**Anti-ISG15 immunoprecipitates from wild-type versus ISG15-knockout MDA-MB-231 cells**

ISG15 is a ubiquitin-like modifier that is covalently attached to target proteins through the E1 UBA7 and the E2 UBE2L6 (UBC8), and removed by USP18. Proteins were immunoprecipitated with an anti-ISG15 antibody from untreated MDA-MB-231 breast cancer cells. The same procedure was applied to ISG15 knockout cells, which defines what the antibody and beads bind nonspecifically.

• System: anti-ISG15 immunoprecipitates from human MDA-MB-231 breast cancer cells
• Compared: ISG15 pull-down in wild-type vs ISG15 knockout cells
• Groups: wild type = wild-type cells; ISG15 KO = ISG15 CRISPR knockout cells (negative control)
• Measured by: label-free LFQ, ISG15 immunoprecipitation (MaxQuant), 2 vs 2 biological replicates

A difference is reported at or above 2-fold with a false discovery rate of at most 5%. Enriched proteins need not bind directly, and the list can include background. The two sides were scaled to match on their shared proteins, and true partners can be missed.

Of 389 proteins compared, 18 were enriched.

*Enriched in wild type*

| gene name | accession | name | fold change | same direction in |
| --- | --- | --- | --- | --- |
| LDHA | P00338 | L-lactate dehydrogenase A chain | 180-fold | 2/2 |
| ALDOA | P04075 | Fructose-bisphosphate aldolase A | 34-fold | 2/2 |
| PGK1 | P00558 | Phosphoglycerate kinase 1 | 20-fold | 2/2 |
| FLNB | O75369 | Filamin-B | 14-fold | 2/2 |
| FASN | P49327 | Fatty acid synthase | 7.1-fold | 2/2 |

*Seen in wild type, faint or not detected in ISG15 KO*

| gene name | protein id | protein name | replicates detected |
| --- | --- | --- | --- |
| ISG15 | P05161 | Ubiquitin-like protein ISG15 | 2/2 |
| UBA7 | P41226 | Ubiquitin-like modifier-activating enzyme 7 | 2/2 |
| GPI | P06744 | Glucose-6-phosphate isomerase | 2/2 |
| UBE2L6 | O14933 | Ubiquitin/ISG15-conjugating enzyme E2 L6 | 2/2 |
| RNF213 | Q63HN8 | E3 ubiquitin-protein ligase RNF213 | 2/2 |
| UGP2 | Q16851 | UTP--glucose-1-phosphate uridylyltransferase | 2/2 |
| LDHB | P07195 | L-lactate dehydrogenase B chain | 2/2 |
| CCT2 | P78371 | T-complex protein 1 subunit beta | 2/2 |
| TXNRD1 | Q16881 | Thioredoxin reductase 1, cytoplasmic | 2/2 |
| MYOF | Q9NZM1 | Myoferlin | 2/2 |
| EHD1 | Q9H4M9 | EH domain-containing protein 1 | 2/2 |
| PGM1 | P36871 | Phosphoglucomutase-1 | 2/2 |
| DNAJB1 | P25685 | DnaJ homolog subfamily B member 1 | 2/2 |

The conjugation machinery itself co-purifies with ISG15, including the activating enzyme UBA7 and the conjugating enzyme UBE2L6. The large E3 ubiquitin ligase RNF213, known to bind ISG15, is also enriched. Many of the other enriched proteins are enzymes of glucose metabolism: LDHA, LDHB, ALDOA, PGK1, GPI and PGM1. Enrichment in this pull-down does not by itself distinguish covalently ISGylated proteins from those bound to ISG15 conjugates.